== Fatty acids, oxylipins and bile acids in cardiac blood plasma of high-fat-fed 129S6 male mice ==

Male 129S6 mice, a metabolic-syndrome-resistant strain obtained from a different vendor than the closely related 129S1, were fed a diet with 60% of calories from fat for 12 weeks. After a short fast, blood was taken by cardiac puncture to sample systemic plasma. Free fatty acids, oxylipins and bile acids were measured by reversed-phase chromatography with negative-mode mass spectrometry.

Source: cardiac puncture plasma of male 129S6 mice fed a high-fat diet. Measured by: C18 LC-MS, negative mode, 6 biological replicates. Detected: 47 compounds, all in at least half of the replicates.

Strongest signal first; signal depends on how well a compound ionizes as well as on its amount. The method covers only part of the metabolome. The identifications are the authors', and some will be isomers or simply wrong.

rank,name
1,Linoleic acid
2,Oleic acid
3,Docosahexaenoic acid
4,Arachidonic acid
5,Tauroursodeoxycholic acid
6,"12,13-DiHOME"
7,Palmitic acid
8,Glucose
9,Palmitoleic acid
10,Arachidic acid
11,Heptadecanoic acid
12,Stearic acid
13,Myristoleic acid
14,Docosapentaenoic acid
15,4-Hydroxyphenylacetic acid
16,alpha-Linolenic acid
17,Adrenic acid
18,Pentadecanoic acid
19,Sebacic acid
20,Eicosanedioic acid
21,15-HETE
22,Capric acid
23,Lauric acid
24,Indoleacetic acid
25,Eicosatrienoic acid
26,Taurochenodeoxycholic acid
27,Nonadecanoic acid
28,Eicosadienoic acid
29,Eicosenoic acid
30,2-Hydroxyhexadecanoic acid
31,16-Hydroxypalmitic acid
32,12-HETE
33,2-Hydroxyoleic acid
34,2-Hydroxystearic acid
35,17-Methylstearic acid
36,Myristic acid
37,Hexadecanedioic acid
38,Tetradecanedioic acid
39,Tridecanoic acid
40,13-Docosenoic acid
41,3-Hydroxydecanoic acid
42,Taurocholic acid
43,3-Methyladipic acid
44,Azelaic acid
45,13-HODE
46,N-Acetyltyrosine
47,Palmitoylethanolamide

Linoleic and oleic acids top the list, followed by docosahexaenoic and arachidonic acids. Tauroursodeoxycholic acid is the most prominent bile acid.